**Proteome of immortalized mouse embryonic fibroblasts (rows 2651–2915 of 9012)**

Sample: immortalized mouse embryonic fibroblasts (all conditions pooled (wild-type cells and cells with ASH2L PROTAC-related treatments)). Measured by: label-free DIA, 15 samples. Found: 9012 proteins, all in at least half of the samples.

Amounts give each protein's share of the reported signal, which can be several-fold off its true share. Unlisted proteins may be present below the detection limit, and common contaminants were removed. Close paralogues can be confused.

gene name	description	share (ppm)	detected in
Rbpj	Recombining binding protein suppressor of hairless	44	15/15
Nup107	Nuclear pore complex protein Nup107	43	15/15
Abcb10	ATP-binding cassette sub-family B member 10, mitochondrial	43	15/15
Setd3	Actin-histidine N-methyltransferase	43	15/15
Nfu1	NFU1 iron-sulfur cluster scaffold homolog, mitochondrial	43	15/15
Ankhd1	Ankyrin repeat and KH domain containing 1	43	15/15
Arsa	Arylsulfatase A	43	15/15
Arfgef2	Brefeldin A-inhibited guanine nucleotide-exchange protein 2	43	15/15
Ncs1	Neuronal calcium sensor 1	43	15/15
Txndc9	Thioredoxin domain-containing protein 9	43	15/15
Cct6b	T-complex protein 1 subunit zeta-2	43	14/15
Keap1	Kelch-like ECH-associated protein 1	43	15/15
Mtx1	Metaxin-1	43	15/15
Ube2b	Ubiquitin-conjugating enzyme E2 B	43	15/15
Acsl5	Long-chain-fatty-acid--CoA ligase 5	43	15/15
Plaur	Urokinase plasminogen activator surface receptor	43	15/15
Cactin	Splicing factor Cactin	43	15/15
Mrc2	C-type mannose receptor 2	43	15/15
Srp19	Signal recognition particle 19 kDa protein	43	15/15
Chchd4	Mitochondrial intermembrane space import and assembly protein 40	43	15/15
Agpat4	1-acyl-sn-glycerol-3-phosphate acyltransferase delta	43	15/15
Tm9sf1	Transmembrane 9 superfamily member 1	43	15/15
Ndufa11	NADH dehydrogenase [ubiquinone] 1 alpha subcomplex subunit 11	43	15/15
Supt6h	Transcription elongation factor SPT6	43	15/15
Poglut2	Protein O-glucosyltransferase 2	43	15/15
Cdc5l	Cell division cycle 5-like protein	43	15/15
Rnf19a	E3 ubiquitin-protein ligase RNF19A	43	15/15
Tmem245	Transmembrane protein 245	43	15/15
Nek4	Serine/threonine-protein kinase Nek4	43	15/15
Prkcb	Protein kinase C beta type	42	15/15
Eea1	Early endosome antigen 1	42	15/15
Thoc5	THO complex subunit 5 homolog	42	15/15
Mmut	Methylmalonyl-CoA mutase, mitochondrial	42	15/15
Arhgef28	Rho guanine nucleotide exchange factor 28	42	15/15
Get4	Golgi to ER traffic protein 4 homolog	42	15/15
Bub1b	Mitotic checkpoint serine/threonine-protein kinase BUB1 beta	42	15/15
Ifi204	Interferon-activable protein 204	42	15/15
Umad1	UMAP1-MVP12 associated (UMA) domain containing 1	42	15/15
Gpd2	Glycerol-3-phosphate dehydrogenase, mitochondrial	42	15/15
Anapc5	Anaphase-promoting complex subunit 5	42	15/15
Arfgap2	ADP-ribosylation factor GTPase-activating protein 2	42	15/15
Rad54l2	Helicase ARIP4	42	15/15
Mrpl37	Large ribosomal subunit protein mL37	42	15/15
Slc27a4	Long-chain fatty acid transport protein 4	42	15/15
Ube4b	Ubiquitin conjugation factor E4 B	42	15/15
Hspg2	Basement membrane-specific heparan sulfate proteoglycan core protein	42	15/15
Gli3	Transcriptional activator GLI3	42	15/15
Srpk1	SRSF protein kinase 1	42	15/15
Sco2	Protein SCO2 homolog, mitochondrial	42	15/15
Micall2	MICAL-like protein 2	42	15/15
Prpf38a	Pre-mRNA-splicing factor 38A	42	15/15
Metap2	Methionine aminopeptidase 2	42	15/15
Cks1b	Cyclin-dependent kinases regulatory subunit 1	42	15/15
Fam177a1	Protein FAM177A1	42	15/15
Slc30a7	Zinc transporter 7	42	15/15
Rrp12	RRP12-like protein	42	15/15
Gadd45gip1	Large ribosomal subunit protein mL64	42	15/15
Dst	Dystonin	42	15/15
Abhd6	Monoacylglycerol lipase ABHD6	42	15/15
Khdrbs3	KH domain-containing, RNA-binding, signal transduction-associated protein 3	42	15/15
Plscr1	Phospholipid scramblase 1	42	15/15
Xpo7	Exportin-7	42	15/15
Ergic2	Endoplasmic reticulum-Golgi intermediate compartment protein 2	42	15/15
Scarb2	Lysosome membrane protein 2	42	15/15
Gigyf2	GRB10-interacting GYF protein 2	42	15/15
Rragc	Ras-related GTP-binding protein C	42	15/15
Ap1s1	AP-1 complex subunit sigma-1A	42	15/15
Baz2a	Bromodomain adjacent to zinc finger domain protein 2A	42	15/15
Rpe	Ribulose-phosphate 3-epimerase	41	15/15
Atp6ap2	Renin receptor	41	15/15
Clip2	CAP-Gly domain-containing linker protein 2	41	15/15
Armc10	Armadillo repeat-containing protein 10	41	15/15
Cul4b	Cullin-4B	41	15/15
Exoc3	Exocyst complex component 3	41	15/15
Nudt3	Diphosphoinositol polyphosphate phosphohydrolase 1	41	15/15
Mtr	Methionine synthase	41	15/15
Dctn4	Dynactin subunit 4	41	15/15
Mrpl39	Large ribosomal subunit protein mL39	41	15/15
Pnpla6	Patatin-like phospholipase domain-containing protein 6	41	15/15
Fkbp11	Peptidyl-prolyl cis-trans isomerase FKBP11	41	15/15
Gcc2	GRIP and coiled-coil domain-containing protein 2	41	15/15
Gyg1	Glycogenin-1	41	15/15
Spg11	Spatacsin	41	15/15
Bak1	Bcl-2 homologous antagonist/killer	41	15/15
Sra1	Steroid receptor RNA activator 1	41	15/15
Chtop	Chromatin target of PRMT1 protein	41	15/15
Xrn1	5'-3' exoribonuclease 1	41	15/15
Tbl2	Transducin beta-like protein 2	41	15/15
Tcof1	Treacle protein	41	15/15
Fbxo6	F-box only protein 6	41	15/15
Timm10	Mitochondrial import inner membrane translocase subunit Tim10	41	15/15
Dbt	Lipoamide acyltransferase component of branched-chain alpha-keto acid dehydrogenase complex, mitochondrial	41	15/15
Vamp7	Vesicle-associated membrane protein 7	41	15/15
Tbcc	Tubulin-specific chaperone C	41	15/15
Emc10	ER membrane protein complex subunit 10	41	15/15
Micos13	MICOS complex subunit MIC13	41	15/15
Champ1	Chromosome alignment-maintaining phosphoprotein 1	41	15/15
Inppl1	Phosphatidylinositol 3,4,5-trisphosphate 5-phosphatase 2	41	15/15
Gpt2	Alanine aminotransferase 2	41	15/15
Csad	Cysteine sulfinic acid decarboxylase	41	15/15
Smap	Small acidic protein	41	15/15
E2f4	Transcription factor E2F4	41	15/15
Eci2	Enoyl-CoA delta isomerase 2	40	15/15
Ccs	Copper chaperone for superoxide dismutase	40	15/15
Eif2b1	Translation initiation factor eIF2B subunit alpha	40	15/15
Xpnpep3	Xaa-Pro aminopeptidase 3	40	15/15
Card19	Caspase recruitment domain-containing protein 19	40	15/15
Cic	Protein capicua homolog	40	15/15
Cep43	Centrosomal protein 43	40	15/15
Tmem160	Transmembrane protein 160	40	15/15
Ripk1	Receptor-interacting serine/threonine-protein kinase 1	40	15/15
Ptcd3	Small ribosomal subunit protein mS39	40	15/15
Tmed3	Transmembrane emp24 domain-containing protein 3	40	15/15
Ubr1	E3 ubiquitin-protein ligase UBR1	40	15/15
Fbxo30	F-box only protein 30	40	15/15
Optn	Optineurin	40	15/15
Grhpr	Glyoxylate reductase/hydroxypyruvate reductase	40	15/15
Nenf	Neudesin	40	15/15
Mthfsl	5-formyltetrahydrofolate cyclo-ligase	40	15/15
Ercc1	DNA excision repair protein ERCC-1	40	15/15
Ubr3	E3 ubiquitin-protein ligase UBR3	40	15/15
Ppp1cc	Serine/threonine-protein phosphatase PP1-gamma catalytic subunit	40	15/15
Nup205	Nucleoporin 205	40	15/15
Camk2g	Calcium/calmodulin-dependent protein kinase type II subunit gamma	40	15/15
Nip7	60S ribosome subunit biogenesis protein NIP7 homolog	40	15/15
Mrpl49	Large ribosomal subunit protein mL49	40	15/15
Rap1a	Ras-related protein Rap-1A	40	15/15
Ndufs8	NADH dehydrogenase [ubiquinone] iron-sulfur protein 8, mitochondrial	40	15/15
Fam98a	Protein FAM98A	40	15/15
Kpna1	Importin subunit alpha-5	40	15/15
Lztfl1	Leucine zipper transcription factor-like protein 1	40	15/15
Spats2	Spermatogenesis-associated serine-rich protein 2	40	15/15
Bbs9	Protein PTHB1	40	15/15
Dcun1d1	DCN1-like protein 1	40	15/15
Tjp1	Tight junction protein 1	40	15/15
Mon2	Protein MON2 homolog	40	15/15
Nat10	RNA cytidine acetyltransferase	40	15/15
Flot2	Flotillin-2	40	15/15
Sigmar1	Sigma non-opioid intracellular receptor 1	40	15/15
Mvd	Diphosphomevalonate decarboxylase	40	15/15
Hebp1	Heme-binding protein 1	40	15/15
Mrpl22	Large ribosomal subunit protein uL22m	40	15/15
Pgm3	Phosphoacetylglucosamine mutase	40	15/15
Mpc1	Mitochondrial pyruvate carrier 1	40	15/15
Mug5	Predicted gene 7298	39	15/15
Itgb5	Integrin beta-5	39	15/15
Ptprq	Phosphatidylinositol phosphatase PTPRQ	39	15/15
Nit2	Omega-amidase NIT2	39	15/15
Kctd5	BTB/POZ domain-containing protein KCTD5	39	15/15
Mrps22	Small ribosomal subunit protein mS22	39	15/15
Stim1	Stromal interaction molecule 1	39	15/15
Ppp4r3b	Serine/threonine-protein phosphatase 4 regulatory subunit 3B	39	15/15
Tsfm	Elongation factor Ts, mitochondrial	39	15/15
Arhgap35	Rho GTPase-activating protein 35	39	15/15
Arl6ip1	ADP-ribosylation factor-like protein 6-interacting protein 1	39	15/15
Unc45a	Protein unc-45 homolog A	39	15/15
Dhrs7	Dehydrogenase/reductase SDR family member 7	39	15/15
Snap29	Synaptosomal-associated protein 29	39	15/15
Arhgap5	Rho GTPase-activating protein 5	39	15/15
Polr2b	DNA-directed RNA polymerase II subunit RPB2	39	15/15
Gtf2h1	General transcription factor IIH subunit 1	39	15/15
Snrnp40	U5 small nuclear ribonucleoprotein 40 kDa protein	39	15/15
Bkgd	Ester hydrolase C11orf54 homolog	39	15/15
Hacd3	Very-long-chain (3R)-3-hydroxyacyl-CoA dehydratase 3	39	15/15
Tbl1x	F-box-like/WD repeat-containing protein TBL1X	39	15/15
Dcaf7	DDB1- and CUL4-associated factor 7	39	15/15
Phlda3	Pleckstrin homology-like domain family A member 3	39	15/15
Virma	Protein virilizer homolog	39	15/15
Mix23	Protein MIX23	39	15/15
Cherp	Calcium homeostasis endoplasmic reticulum protein	39	15/15
Mien1	Migration and invasion enhancer 1	39	15/15
Copg2	Coatomer subunit gamma-2	39	15/15
Golph3	Golgi phosphoprotein 3	39	15/15
Faf1	FAS-associated factor 1	39	15/15
Luc7l	Putative RNA-binding protein Luc7-like 1	39	15/15
Rela	Transcription factor p65	39	15/15
Mtx2	Metaxin-2	39	15/15
Uap1	UDP-N-acetylhexosamine pyrophosphorylase	39	15/15
Plxdc2	Plexin domain-containing protein 2	39	15/15
Ptx3	Pentraxin-related protein PTX3	39	15/15
Csk	Tyrosine-protein kinase CSK	39	15/15
Eci1	Enoyl-CoA delta isomerase 1, mitochondrial	39	15/15
Ppp6c	Serine/threonine-protein phosphatase 6 catalytic subunit	39	15/15
Ccdc6	Coiled-coil domain-containing protein 6	39	15/15
Ttc1	Tetratricopeptide repeat protein 1	38	15/15
Kctd17	Potassium channel tetramerisation domain containing 17	38	15/15
Ythdf2	YTH domain-containing family protein 2	38	15/15
Sumf2	Inactive C-alpha-formylglycine-generating enzyme 2	38	15/15
Pbxip1	Pre-B-cell leukemia transcription factor-interacting protein 1	38	15/15
Sde2	Splicing regulator SDE2	38	15/15
Polr2c	DNA-directed RNA polymerase II subunit RPB3	38	15/15
Dhps	Deoxyhypusine synthase	38	15/15
Ctps2	CTP synthase 2	38	15/15
Slc6a6	Sodium- and chloride-dependent taurine transporter	38	15/15
Acot8	Acyl-coenzyme A thioesterase 8	38	15/15
Srsf10	Serine/arginine-rich splicing factor 10	38	15/15
Prpf31	U4/U6 small nuclear ribonucleoprotein Prp31	38	15/15
Plrg1	Pleiotropic regulator 1	38	15/15
Galnt7	N-acetylgalactosaminyltransferase 7	38	15/15
Dhx30	ATP-dependent RNA helicase DHX30	38	15/15
Elac2	Zinc phosphodiesterase ELAC protein 2	38	15/15
Gatd1	Glutamine amidotransferase-like class 1 domain-containing protein 1	38	15/15
Gsk3a	Glycogen synthase kinase-3 alpha	38	15/15
Hat1	Histone acetyltransferase type B catalytic subunit	38	15/15
Ccdc25	Coiled-coil domain-containing protein 25	38	15/15
Larp7	La-related protein 7	38	15/15
Safb	Scaffold attachment factor B1	38	15/15
Abcb1b	ATP-dependent translocase ABCB1	38	15/15
Timm23	Mitochondrial import inner membrane translocase subunit Tim23	38	15/15
Pi4ka	Phosphatidylinositol 4-kinase alpha	38	15/15
Aqr	RNA helicase aquarius	38	15/15
Emc6	ER membrane protein complex subunit 6	38	15/15
Slc44a2	Choline transporter-like protein 2	38	15/15
Atp6v0a2	V-type proton ATPase 116 kDa subunit a 2	38	15/15
Cpsf3	Cleavage and polyadenylation specificity factor subunit 3	38	15/15
Slc7a1	High affinity cationic amino acid transporter 1	38	15/15
Tbc1d8b	TBC1 domain family member 8B	38	15/15
Mmgt1	ER membrane protein complex subunit 5	38	15/15
Pmp2	Myelin P2 protein	38	15/15
Cul2	Cullin-2	38	15/15
Rab32	Ras-related protein Rab-32	38	15/15
Dip2a	Disco-interacting protein 2 homolog A	37	15/15
Utp4	U3 small nucleolar RNA-associated protein 4 homolog	37	15/15
Ube2g2	Ubiquitin-conjugating enzyme E2 G2	37	15/15
Swi5	DNA repair protein SWI5 homolog	37	15/15
Stard13	StAR-related lipid transfer protein 13	37	15/15
Plekha2	Pleckstrin homology domain-containing family A member 2	37	15/15
Ncoa5	Nuclear receptor coactivator 5	37	15/15
Psmd10	26S proteasome non-ATPase regulatory subunit 10	37	15/15
Ebp	3-beta-hydroxysteroid-Delta(8),Delta(7)-isomerase	37	15/15
Vkorc1l1	Vitamin K epoxide reductase complex subunit 1-like protein 1	37	15/15
Znf622	Cytoplasmic 60S subunit biogenesis factor ZNF622	37	15/15
Gys1	Glycogen [starch] synthase, muscle	37	15/15
Cpa4	Carboxypeptidase A4	37	15/15
Vps28	Vacuolar protein sorting-associated protein 28 homolog	37	15/15
Uckl1	Uridine-cytidine kinase-like 1	37	15/15
Rngtt	mRNA-capping enzyme	37	15/15
Ap3s1	AP-3 complex subunit sigma-1	37	15/15
Dnmt1	DNA (cytosine-5)-methyltransferase 1	37	15/15
Vps26c	Vacuolar protein sorting-associated protein 26C	37	15/15
Papss1	Bifunctional 3'-phosphoadenosine 5'-phosphosulfate synthase 1	37	15/15
Dpm1	Dolichol-phosphate mannosyltransferase subunit 1	37	15/15
Ndrg1	Protein NDRG1	37	15/15
Cgnl1	Cingulin-like protein 1	37	15/15
Eif4enif1	Eukaryotic translation initiation factor 4E transporter	37	15/15
Gigyf1	GRB10-interacting GYF protein 1	37	15/15
Ciapin1	Anamorsin	37	15/15
Mttp	Microsomal triglyceride transfer protein large subunit	37	15/15
Eps15l1	Epidermal growth factor receptor substrate 15-like 1	37	15/15
Lmnb2	Lamin-B2	37	15/15
Cmip	C-Maf-inducing protein	37	15/15
Zfpl1	Zinc finger protein-like 1	37	15/15
Mid1	E3 ubiquitin-protein ligase Midline-1	37	15/15
Sec24b	SEC24 homolog B, COPII coat complex component	37	15/15
Iscu	Iron-sulfur cluster assembly enzyme ISCU	37	15/15
Soat1	Sterol O-acyltransferase 1	37	15/15
Pcyox1l	Prenylcysteine oxidase 1-like	37	15/15
Tmem11	Transmembrane protein 11, mitochondrial	37	15/15
Fam117b	Protein FAM117B	37	15/15
Slc39a7	Zinc transporter SLC39A7	37	15/15
Cnot9	CCR4-NOT transcription complex subunit 9	37	15/15
Ptbp3	Polypyrimidine tract-binding protein 3	37	15/15
Sh3bp1	SH3 domain-binding protein 1	36	15/15
Eif2d	Eukaryotic translation initiation factor 2D	36	15/15
Nt5dc3	5'-nucleotidase domain-containing protein 3	36	15/15